# Eef2k (Eukaryotic elongation factor 2 kinase), Rattus norvegicus

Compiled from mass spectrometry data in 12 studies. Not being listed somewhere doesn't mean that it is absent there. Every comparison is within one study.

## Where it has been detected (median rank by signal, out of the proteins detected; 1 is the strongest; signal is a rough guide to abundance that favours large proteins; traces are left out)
• INS-1E cells [no. 3100 of 10000 (1 study)]
• heart primordium [no. 2900 of 7200 (1 study)]
• submandibular gland [no. 2400 of 4700 (1 study)]
• prostate [no. 2200 of 3900 (1 study)]
• PC12 cells [no. 2700 of 3900 (1 study)]
• heart [no. 3800 of 6700 (1 study)]
• primitive heart tube [no. 4100 of 7100 (1 study)]
• liver [no. 3800 of 5900 (2 studies, 3100 to 4600)]

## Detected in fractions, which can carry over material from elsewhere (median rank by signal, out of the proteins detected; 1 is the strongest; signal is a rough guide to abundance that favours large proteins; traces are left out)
• INS-1E cells, cytoplasm [no. 1500 of 6800 (1 study)]

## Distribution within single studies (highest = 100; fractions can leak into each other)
• fractions of INS-1E cells: cytoplasm 100, whole 38, membranes 6

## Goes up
• 3 days of differentiation vs undifferentiated myoblasts [membrane-enriched fraction of rat L6 myoblast cell line differentiated into myotubes]: 1.3× (n=3)
• 7-day myotubes vs undifferentiated myoblasts [membrane-enriched fraction of rat L6 myoblast cell line differentiated into myotubes]: 2× (n=3)

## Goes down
• bronchopulmonary dysplasia model with vehicle vs sham [lungs of neonatal rats]: quantified only in Sham (n=6)
• ATG5 knockout vs wild type [rat PC12 cells (total cell lysate)]: 1.7× (n=3)

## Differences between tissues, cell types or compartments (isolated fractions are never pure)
• cytoplasm vs total lysate [Rattus norvegicus INS-1E cells]: 2.1× higher (n=3)
• membrane fraction vs total lysate [Rattus norvegicus INS-1E cells]: 7.6× lower (n=3)

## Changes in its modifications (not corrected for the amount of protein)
• S18 phosphorylation (P70531): TPA vs untreated [differentiated rat L6 myotubes]: 5.6× higher (n=3)
• S365 phosphorylation (P70531): DNP vs untreated [differentiated rat L6 myotubes]: 2.8× higher (n=4)
• S365 phosphorylation (P70531): thapsigargin vs untreated [differentiated rat L6 myotubes]: 2.3× higher (n=4)
• S469 phosphorylation (P70531): aripiprazole vs untreated [differentiated rat L6 myotubes]: 4.8× lower (n=4)
• S469 phosphorylation (P70531): hyperosmotic stress vs untreated [differentiated rat L6 myotubes]: 4.2× lower (n=3)
• S476 phosphorylation (P70531): DNP vs untreated [differentiated rat L6 myotubes]: 3.3× higher (n=4)
• S70 phosphorylation (P70531): berberine vs untreated [differentiated rat L6 myotubes]: 2.8× lower (n=4)
• S70 phosphorylation (P70531): DNP vs untreated [differentiated rat L6 myotubes]: 8.1× lower (n=4)
• S70 phosphorylation (P70531): aripiprazole vs untreated [differentiated rat L6 myotubes]: 4.6× lower (n=4)
• S73 phosphorylation (P70531): berberine vs untreated [differentiated rat L6 myotubes]: 2.8× lower (n=4)
• S73 phosphorylation (P70531): DNP vs untreated [differentiated rat L6 myotubes]: 7.5× lower (n=4)
• S73 phosphorylation (P70531): aripiprazole vs untreated [differentiated rat L6 myotubes]: 4.6× lower (n=4)
• S77 phosphorylation (P70531): DNP vs untreated [differentiated rat L6 myotubes]: 2.3× lower (n=4)